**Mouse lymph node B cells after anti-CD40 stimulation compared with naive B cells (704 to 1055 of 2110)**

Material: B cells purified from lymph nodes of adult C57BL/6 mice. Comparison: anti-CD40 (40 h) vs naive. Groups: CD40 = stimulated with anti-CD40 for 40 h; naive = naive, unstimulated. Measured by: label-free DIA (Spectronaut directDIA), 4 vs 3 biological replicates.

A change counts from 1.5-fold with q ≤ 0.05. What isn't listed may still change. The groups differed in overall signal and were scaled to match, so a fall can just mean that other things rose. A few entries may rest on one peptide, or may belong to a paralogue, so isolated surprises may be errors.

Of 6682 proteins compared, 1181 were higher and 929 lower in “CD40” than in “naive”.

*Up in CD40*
Mcm5 [P49718]: 2.8x, 4/4 agree; Cox7a2 [P48771]: 2.8x, 4/4 agree; Srgap2 [Q91Z67]: 2.8x, 4/4 agree; Ormdl2 [Q9CQZ0]: 2.7x, 4/4 agree; Gpcpd1 [Q8C0L9]: 2.7x, 4/4 agree; Pcna [P17918]: 2.7x, 4/4 agree; Galnt7 [Q80VA0]: 2.7x, 4/4 agree; Rpl13a [P19253]: 2.7x, 4/4 agree; Lnpk [Q7TQ95]: 2.7x, 4/4 agree.
Sepsecs [Q6P6M7]: 2.7x, 4/4 agree; Ppil3 [Q9D6L8]: 2.7x, 4/4 agree; Mrpl50 [Q8VDT9]: 2.7x, 4/4 agree; Mettl6 [Q8BVH9]: 2.7x, 4/4 agree; E2f4 [Q8R0K9]: 2.7x, 4/4 agree; Cnot4 [Q8BT14]: 2.7x, 4/4 agree; Tmco4 [Q91WU4]: 2.7x, 4/4 agree; Idi1 [P58044]: 2.7x, 4/4 agree; Psmb5 [O55234]: 2.7x, 4/4 agree.
Ftsj1 [Q8CBC7]: 2.7x, 4/4 agree; Eef1b [O70251]: 2.6x, 4/4 agree; Tmem39b [Q810L4]: 2.6x, 4/4 agree; Aacs [Q9D2R0]: 2.6x, 4/4 agree; Cnr2 [P47936]: 2.6x, 4/4 agree; Ccndbp1 [Q3TVC7]: 2.6x, 3/3 agree; Txlna [Q6PAM1]: 2.6x, 4/4 agree; Ccdc43 [Q9CR29]: 2.6x, 4/4 agree; Nolc1 [E9Q5C9]: 2.6x, 4/4 agree.
Serbp1 [Q9CY58]: 2.6x, 4/4 agree; Adam17 [Q9Z0F8]: 2.6x, 4/4 agree; Cdc123 [Q8CII2]: 2.6x, 4/4 agree; Tmem165 [P52875]: 2.6x, 4/4 agree; Timm21 [Q8CCM6]: 2.6x, 4/4 agree; Rwdd1 [Q9CQK7]: 2.6x, 4/4 agree; Dnajc21 [E9Q8D0]: 2.6x, 4/4 agree; Ltv1 [Q6NSQ7]: 2.6x, 4/4 agree; Nudc [O35685]: 2.6x, 4/4 agree.
Prmt7 [Q922X9]: 2.6x, 4/4 agree; Gsto1 [O09131]: 2.6x, 4/4 agree; Itih4 [A6X935]: 2.6x, 4/4 agree; Peak1 [Q69Z38]: 2.6x, 4/4 agree; Rps27 [Q6ZWU9]: 2.5x, 4/4 agree; Tarbp2 [P97473]: 2.5x, 4/4 agree; Foxj3 [Q8BUR3]: 2.5x, 4/4 agree; Rpl18 [P35980]: 2.5x, 4/4 agree; Rtn4 [Q99P72]: 2.5x, 4/4 agree.
Ubap2 [Q91VX2]: 2.5x, 4/4 agree; Mcm2 [P97310]: 2.5x, 4/4 agree; Timm8a1 [Q9WVA2]: 2.5x, 3/3 agree; Mcm4 [P49717]: 2.5x, 4/4 agree; Romo1 [P60603]: 2.5x, 4/4 agree; Nmt2 [O70311]: 2.5x, 4/4 agree; Tnip1 [Q9WUU8]: 2.5x, 4/4 agree; Plg [P20918]: 2.5x, 4/4 agree; Slfn2 [Q9Z0I6]: 2.5x, 4/4 agree.
Pirb [P97484]: 2.5x, 4/4 agree; Znf598 [Q80YR4]: 2.5x, 4/4 agree; Cdc34 [Q8CFI2]: 2.5x, 4/4 agree; Mrps6 [P58064]: 2.5x, 4/4 agree; Dhfr [P00375]: 2.5x, 4/4 agree; Znf330 [Q922H9]: 2.5x, 4/4 agree; Hook1 [Q8BIL5]: 2.5x, 4/4 agree; Pam16 [Q9CQV1]: 2.5x, 4/4 agree; Zfp36l1 [P23950]: 2.5x, 4/4 agree.
Mvd [Q99JF5]: 2.4x, 4/4 agree; Oxa1l [Q8BGA9]: 2.4x, 4/4 agree; Rwdd4 [Q9CPR1]: 2.4x, 4/4 agree; Gphn [Q8BUV3]: 2.4x, 4/4 agree; Lin7c [O88952]: 2.4x, 4/4 agree; Naa20 [P61600]: 2.4x, 4/4 agree; Rnf216 [P58283]: 2.4x, 4/4 agree; Atad1 [Q9D5T0]: 2.4x, 4/4 agree; Apob [E9Q414]: 2.4x, 4/4 agree.
Polr1b [P70700]: 2.4x, 4/4 agree; Wls [Q6DID7]: 2.4x, 4/4 agree; A2m [Q6GQT1]: 2.4x, 4/4 agree; Bid [P70444]: 2.4x, 4/4 agree; Fau [P62862]: 2.4x, 4/4 agree; Pms1 [Q8K119]: 2.4x, 4/4 agree; Ttc27 [Q8CD92]: 2.4x, 4/4 agree; Fhit [O89106]: 2.4x, 4/4 agree; Mad2l1 [Q9Z1B5]: 2.4x, 4/4 agree.
Ccdc69 [Q3TCJ8]: 2.4x, 4/4 agree; Cep128 [Q8BI22]: 2.4x, 2/2 agree; Rpl7 [P14148]: 2.4x, 4/4 agree; Yipf3 [Q3UDR8]: 2.4x, 4/4 agree; Gbp5 [Q8CFB4]: 2.4x, 4/4 agree; Csde1 [Q91W50]: 2.3x, 4/4 agree; Rpl27a [P14115]: 2.3x, 4/4 agree; Thbs4 [Q9Z1T2]: 2.3x, 4/4 agree; Srpk1 [O70551]: 2.3x, 4/4 agree.
Smn1 [P97801]: 2.3x, 4/4 agree; Ccr6 [O54689]: 2.3x, 4/4 agree; Nt5dc3 [Q3UHB1]: 2.3x, 3/3 agree; Rlim [Q9WTV7]: 2.3x, 4/4 agree; Imp3 [Q921Y2]: 2.3x, 4/4 agree; Mrps15 [Q9DC71]: 2.3x, 4/4 agree; Pola2 [P33611]: 2.3x, 4/4 agree; Asf1a [Q9CQE6]: 2.3x, 4/4 agree; Gpbp1l1 [Q6NZP2]: 2.3x, 4/4 agree.
Lyar [Q08288]: 2.3x, 4/4 agree; Nckipsd [Q9ESJ4]: 2.3x, 4/4 agree; Hic2 [Q9JLZ6]: 2.3x, 4/4 agree; Slamf6 [Q9ET39]: 2.3x, 4/4 agree; Grsf1 [Q8C5Q4]: 2.3x, 4/4 agree; Il4i1 [O09046]: 2.3x, 4/4 agree; Mmgt1 [Q8K273]: 2.3x, 4/4 agree; Acot7 [Q91V12]: 2.3x, 4/4 agree; Col1a1 [P11087]: 2.3x, 4/4 agree.
Sft2d2 [Q8VD57]: 2.3x, 4/4 agree; Tnrc6a [Q3UHK8]: 2.3x, 4/4 agree; Gna11 [P21278]: 2.3x, 4/4 agree; Mdn1 [A2ANY6]: 2.3x, 4/4 agree; Pdcd2l [Q8C5N5]: 2.3x, 3/3 agree; Fcer2 [P20693]: 2.3x, 4/4 agree; Snx18 [Q91ZR2]: 2.3x, 4/4 agree; Rpl34 [Q9D1R9]: 2.3x, 4/4 agree; Wdr77 [Q99J09]: 2.3x, 4/4 agree.
Larp1 [Q6ZQ58]: 2.3x, 4/4 agree; Spc25 [Q3UA16]: 2.3x, 4/4 agree; Ampd2 [Q9DBT5]: 2.3x, 4/4 agree; Rgs10 [Q9CQE5]: 2.3x, 4/4 agree; Aph1a [Q8BVF7]: 2.3x, 3/3 agree; Slc38a1 [Q8K2P7]: 2.3x, 4/4 agree; Gspt2 [Q149F3]: 2.3x, 4/4 agree; Rpl26 [P61255]: 2.3x, 4/4 agree; Cars1 [Q9ER72]: 2.3x, 4/4 agree.
Cd48 [P18181]: 2.3x, 4/4 agree; Slc7a1 [Q09143]: 2.3x, 4/4 agree; Ucp2 [P70406]: 2.3x, 4/4 agree; Ptma [P26350]: 2.3x, 4/4 agree; Gpr183 [Q3U6B2]: 2.3x, 4/4 agree; Yif1a [Q91XB7]: 2.2x, 4/4 agree; Sell [P18337]: 2.2x, 4/4 agree; Grpel2 [O88396]: 2.2x, 4/4 agree; Prkci [Q62074]: 2.2x, 4/4 agree.
Vamp4 [O70480]: 2.2x, 4/4 agree; Htatip2 [Q9Z2G9]: 2.2x, 4/4 agree; Ms4a1 [P19437]: 2.2x, 4/4 agree; Fcgr2 [P08101]: 2.2x, 4/4 agree; C1qbp [O35658]: 2.2x, 4/4 agree; Stub1 [Q9WUD1]: 2.2x, 4/4 agree; Serpinc1 [P32261]: 2.2x, 4/4 agree; Far1 [Q922J9]: 2.2x, 4/4 agree; Morf4l2 [Q9R0Q4]: 2.2x, 4/4 agree.
Gpr107 [Q8BUV8]: 2.2x, 4/4 agree; Rpl36a [P83882]: 2.2x, 4/4 agree; Bcl2l11 [O54918]: 2.2x, 4/4 agree; Eif3j2 [Q66JS6]: 2.2x, 4/4 agree; Npc2 [Q9Z0J0]: 2.2x, 4/4 agree; Bet1l [O35153]: 2.2x, 4/4 agree; Bnip3l [Q9Z2F7]: 2.2x, 4/4 agree; Prmt6 [Q6NZB1]: 2.2x, 4/4 agree; Ccdc86 [Q9JJ89]: 2.2x, 4/4 agree.
Atp5f1d [Q9D3D9]: 2.2x, 4/4 agree; Rps14 [P62264]: 2.2x, 4/4 agree; Ccdc167 [Q9D162]: 2.2x, 4/4 agree; Nifk [Q91VE6]: 2.2x, 4/4 agree; Cyth4 [Q80YW0]: 2.2x, 4/4 agree; Bag1 [Q60739]: 2.2x, 4/4 agree; Eif4h [Q9WUK2]: 2.2x, 4/4 agree; Ankrd17 [Q99NH0]: 2.2x, 4/4 agree; F5 [O88783]: 2.2x, 4/4 agree.
Canx [P35564]: 2.2x, 4/4 agree; Mak16 [Q8BGS0]: 2.2x, 4/4 agree; Nptn [P97300]: 2.2x, 4/4 agree; Txn [P10639]: 2.2x, 4/4 agree; Ppa1 [Q9D819]: 2.2x, 4/4 agree; Lonp2 [Q9DBN5]: 2.2x, 4/4 agree; Atp1b3 [P97370]: 2.2x, 4/4 agree; Cd84 [Q18PI6]: 2.2x, 4/4 agree; Ccs [Q9WU84]: 2.2x, 4/4 agree.
Rpl37 [Q9D823]: 2.2x, 4/4 agree; Ybx1 [P62960]: 2.2x, 4/4 agree; Pex19 [Q8VCI5]: 2.1x, 4/4 agree; Ipo4 [Q8VI75]: 2.1x, 4/4 agree; Bpnt2 [Q80V26]: 2.1x, 4/4 agree.

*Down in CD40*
Klhl36 [Q8R124]: 2.4x, 4/4 agree; Ap4m1 [Q9JKC7]: 2.4x, 2/2 agree; Nfyb [P63139]: 2.4x, 4/4 agree; Adck1 [Q9D0L4]: 2.4x, 4/4 agree; Scai [Q8C8N2]: 2.4x, 4/4 agree; Card19 [Q9D1I2]: 2.4x, 4/4 agree; Usb1 [Q91W78]: 2.4x, 4/4 agree; Mtr [A6H5Y3]: 2.4x, 4/4 agree; Pfkfb2 [P70265]: 2.4x, 2/2 agree; Nfya [P23708]: 2.4x, 4/4 agree; Trim14 [Q8BVW3]: 2.4x, 4/4 agree; Pfdn5 [Q9WU28]: 2.4x, 4/4 agree; Serpinb6 [Q60854]: 2.4x, 3/3 agree; Epsti1 [Q8VDI1]: 2.4x, 4/4 agree; Tktl2 [Q9D4D4]: 2.4x, 4/4 agree; Hsd11b1 [P50172]: 2.4x, 4/4 agree; Dgat1 [Q9Z2A7]: 2.4x, 4/4 agree; Ano10 [Q8BH79]: 2.4x, 4/4 agree; Lin37 [Q9D8N6]: 2.4x, 3/3 agree; Sugp2 [Q8CH09]: 2.4x, 4/4 agree.
Arhgap6 [O54834]: 2.4x, 2/2 agree; Znf296 [E9Q6W4]: 2.4x, 3/3 agree; Mitd1 [Q8VDV8]: 2.3x, 4/4 agree; Mapkap1 [Q8BKH7]: 2.3x, 3/3 agree; Fchsd1 [Q6PFY1]: 2.3x, 4/4 agree; Acss2 [Q9QXG4]: 2.3x, 4/4 agree; Ssh2 [Q5SW75]: 2.3x, 4/4 agree; Brms1l [Q3U1T3]: 2.3x, 4/4 agree; Tmsb4x [P20065]: 2.3x, 4/4 agree; Crem [P27699]: 2.3x, 4/4 agree; Nfkbib [Q60778]: 2.3x, 4/4 agree; Dffb [O54788]: 2.3x, 4/4 agree; Cxxc5 [Q91WA4]: 2.3x, 4/4 agree; Glyctk [Q8QZY2]: 2.3x, 4/4 agree; Mrpl12 [Q9DB15]: 2.3x, 4/4 agree; Tnk2 [O54967]: 2.3x, 2/2 agree; Lgals9 [O08573]: 2.3x, 4/4 agree; Myo1f [P70248]: 2.3x, 4/4 agree; Dop1b [Q3UHQ6]: 2.3x, 4/4 agree; Sts [P50427]: 2.3x, 4/4 agree.
Fam98c [E9PYD1]: 2.3x, 4/4 agree; Abcd1 [P48410]: 2.3x, 4/4 agree; Gorasp1 [Q91X51]: 2.3x, 3/3 agree; Rps6kb2 [Q9Z1M4]: 2.3x, 4/4 agree; Pdcd5 [P56812]: 2.3x, 4/4 agree; Sgsh [Q9EQ07]: 2.3x, 2/2 agree; Itprip [Q3TNL8]: 2.3x, 4/4 agree; Bcas2 [Q9D287]: 2.3x, 4/4 agree; Aff4 [Q9ESC8]: 2.3x, 4/4 agree; Sec24a [Q3U2P1]: 2.3x, 4/4 agree; Cutc [Q9D8X1]: 2.3x, 4/4 agree; Cdt1 [Q8R4E9]: 2.3x, 4/4 agree; Plekhg2 [Q6KAU7]: 2.3x, 4/4 agree; Tecpr1 [Q80VP0]: 2.3x, 4/4 agree; Msl1 [Q6PDM1]: 2.3x, 4/4 agree; Rprd1a [Q8VDS4]: 2.3x, 4/4 agree; Rgl2 [Q61193]: 2.3x, 4/4 agree; Ezh1 [P70351]: 2.2x, 4/4 agree; Acp6 [Q8BP40]: 2.2x, 4/4 agree; Ttc14 [Q9CSP9]: 2.2x, 4/4 agree.
Map2k5 [Q9WVS7]: 2.2x, 4/4 agree; Mapk12 [O08911]: 2.2x, 4/4 agree; Dusp11 [Q6NXK5]: 2.2x, 4/4 agree; Crocc [Q8CJ40]: 2.2x, 4/4 agree; Trim59 [Q922Y2]: 2.2x, 4/4 agree; Slc25a35 [Q5SWT3]: 2.2x, 4/4 agree; Tigd2 [Q0VBL1]: 2.2x, 3/3 agree; Plpp6 [Q9D4F2]: 2.2x, 4/4 agree; Ubxn6 [Q99PL6]: 2.2x, 4/4 agree; Rad54l2 [Q99NG0]: 2.2x, 3/3 agree; Mtnd5 [P03921]: 2.2x, 4/4 agree; Proser1 [Q5PRE5]: 2.2x, 3/3 agree; Mrm1 [Q99J25]: 2.2x, 4/4 agree; Plbd1 [Q8VCI0]: 2.2x, 4/4 agree; Pik3c2b [E9QAN8]: 2.2x, 4/4 agree; Cep350 [E9Q309]: 2.2x, 4/4 agree; Tmem63a [Q91YT8]: 2.2x, 3/3 agree; Phf3 [B2RQG2]: 2.2x, 4/4 agree; Hmgb3 [O54879]: 2.2x, 4/4 agree; Rchy1 [Q9CR50]: 2.2x, 4/4 agree.
Gdpgp1 [Q3TLS3]: 2.2x, 4/4 agree; Abhd11 [Q8K4F5]: 2.2x, 4/4 agree; Kdm2a [P59997]: 2.2x, 4/4 agree; Cdc26 [Q99JP4]: 2.2x, 3/3 agree; Cnpy4 [Q8BQ47]: 2.2x, 4/4 agree; Lrrc8a [Q80WG5]: 2.2x, 4/4 agree; Irf2 [P23906]: 2.2x, 4/4 agree; Hnrnph2 [P70333]: 2.2x, 4/4 agree; Rpp14 [Q9CQH8]: 2.2x, 4/4 agree; Ahnak [E9Q616]: 2.2x, 4/4 agree; Nudt8 [Q9CR24]: 2.2x, 4/4 agree; Dusp15 [Q8R4V2]: 2.2x, 4/4 agree; Pgs1 [Q8BHF7]: 2.2x, 4/4 agree; Tprkb [Q8QZZ7]: 2.2x, 4/4 agree; Wwp2 [Q9DBH0]: 2.2x, 4/4 agree; Sfxn2 [Q925N2]: 2.2x, 4/4 agree; Tor2a [Q8R1J9]: 2.2x, 4/4 agree; Thumpd2 [Q9CZB3]: 2.2x, 4/4 agree; Isg20 [Q9JL16]: 2.2x, 4/4 agree; Crtc3 [Q91X84]: 2.2x, 4/4 agree.
Poc1b [Q8BHD1]: 2.2x, 4/4 agree; Daxx [O35613]: 2.2x, 4/4 agree; Ptpre [P49446]: 2.2x, 4/4 agree; Cenpf [E9Q3P4]: 2.1x, 2/2 agree; Prorp [Q8JZY4]: 2.1x, 2/2 agree; H3-5 [P02301]: 2.1x, 4/4 agree; Klhl14 [Q69ZK5]: 2.1x, 4/4 agree; Ndor1 [A2AI05]: 2.1x, 4/4 agree; Mettl14 [Q3UIK4]: 2.1x, 4/4 agree; Akap10 [O88845]: 2.1x, 4/4 agree; Borcs6 [Q9D6W8]: 2.1x, 4/4 agree; Cenpu [Q8C4M7]: 2.1x, 2/2 agree; Cdk19 [Q8BWD8]: 2.1x, 3/3 agree; Myl4 [P09541]: 2.1x, 4/4 agree; Tmem19 [Q91W52]: 2.1x, 4/4 agree; Leng8 [Q8CBY3]: 2.1x, 4/4 agree; Clk3 [O35492]: 2.1x, 4/4 agree; Wdr41 [Q3UDP0]: 2.1x, 4/4 agree; Endog [O08600]: 2.1x, 4/4 agree; Gga1 [Q8R0H9]: 2.1x, 4/4 agree.
Ifrd1 [P19182]: 2.1x, 4/4 agree; Tnfaip8 [Q921Z5]: 2.1x, 4/4 agree; Znf668 [Q8K2R5]: 2.1x, 4/4 agree; Ankrd54 [Q91WK7]: 2.1x, 4/4 agree; Iba57 [Q8CAK1]: 2.1x, 4/4 agree; Fn3krp [Q8K274]: 2.1x, 4/4 agree; Baz2b [A2AUY4]: 2.1x, 4/4 agree; Wdr7 [Q920I9]: 2.1x, 4/4 agree; Pbxip1 [Q3TVI8]: 2.1x, 4/4 agree; Sirt7 [Q8BKJ9]: 2.1x, 4/4 agree; Brd9 [Q3UQU0]: 2.1x, 4/4 agree; Tmppe [D3Z286]: 2.1x, 4/4 agree; Pus3 [Q9JI38]: 2.1x, 4/4 agree; Jmjd7 [P0C872]: 2.1x, 3/3 agree; Znf48 [Q3US17]: 2.1x, 4/4 agree; Custos [Q3UY34]: 2.1x, 4/4 agree; Gmfg [Q9ERL7]: 2.1x, 4/4 agree; Cdyl [Q9WTK2]: 2.1x, 4/4 agree; Kidins220 [A0A1Y7VME9]: 2.1x, 4/4 agree; Atp2a1 [Q8R429]: 2.1x, 3/3 agree.
Fmo5 [P97872]: 2x, 4/4 agree; Cmah [Q61419]: 2x, 4/4 agree; Pitpnc1 [Q8K4R4]: 2x, 4/4 agree; Lgals8 [Q9JL15]: 2x, 4/4 agree; Cd55 [Q61475]: 2x, 4/4 agree; Rmnd1 [Q8CI78]: 2x, 4/4 agree; Ears2 [Q9CXJ1]: 2x, 4/4 agree; Vrk3 [Q8K3G5]: 2x, 4/4 agree; Pigo [Q9JJI6]: 2x, 4/4 agree; Sorl1 [O88307]: 2x, 4/4 agree; Sdr39u1 [Q5M8N4]: 2x, 4/4 agree; Npc1 [O35604]: 2x, 4/4 agree; Stk11ip [Q3TAA7]: 2x, 4/4 agree; St6gal1 [Q64685]: 2x, 4/4 agree; Tada1 [Q99LM9]: 2x, 4/4 agree; Pdk1 [Q8BFP9]: 2x, 4/4 agree; Fgr [P14234]: 2x, 4/4 agree; Sike1 [Q9CPR7]: 2x, 4/4 agree; Camkk2 [Q8C078]: 2x, 4/4 agree; Gna13 [P27601]: 2x, 4/4 agree.
P01796 (Ig heavy chain V-III region A4): 2x, 4/4 agree; Tmt1a [Q5K4Q9]: 2x, 4/4 agree; Vars2 [Q3U2A8]: 2x, 4/4 agree; Mysm1 [Q69Z66]: 2x, 4/4 agree; Rnpc3 [Q3UZ01]: 2x, 4/4 agree; Ddx55 [Q6ZPL9]: 2x, 4/4 agree; Entpd5 [Q9WUZ9]: 2x, 4/4 agree; Pml [Q60953]: 2x, 4/4 agree; Rfx1 [P48377]: 2x, 4/4 agree; Clta [O08585]: 2x, 4/4 agree; Naga [Q9QWR8]: 2x, 4/4 agree; Tspan31 [Q9CQ88]: 2x, 4/4 agree; Cactin [Q9CS00]: 2x, 4/4 agree; Cdc37l1 [Q9CZP7]: 2x, 3/3 agree; Gtf3c1 [Q8K284]: 2x, 4/4 agree; Rps6ka4 [Q9Z2B9]: 2x, 4/4 agree.